Inner tegument protein (UL47) in Human cytomegalovirus

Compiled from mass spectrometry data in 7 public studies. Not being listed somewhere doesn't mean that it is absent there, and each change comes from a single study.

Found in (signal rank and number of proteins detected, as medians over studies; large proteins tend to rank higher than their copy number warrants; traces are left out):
- HFFF2 cells (Homo sapiens with Human betaherpesvirus 5) | rank 1100 of 6800 (1 study)
- HFFF-TERT fibroblasts (Homo sapiens with Human betaherpesvirus 5) | rank 2200 of 7000 (2 studies, 760 to 3600)
- fibroblasts (Homo sapiens with human cytomegalovirus) | rank 3300 of 6600 (1 study)

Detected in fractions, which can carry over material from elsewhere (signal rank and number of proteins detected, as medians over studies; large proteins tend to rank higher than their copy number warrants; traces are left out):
- virions (Human betaherpesvirus 5 with Homo sapiens) | rank 13 of 2300 (2 studies, 11 to 15)
- fibroblasts, virions (human cytomegalovirus with Homo sapiens) | rank 11 of 400 (1 study)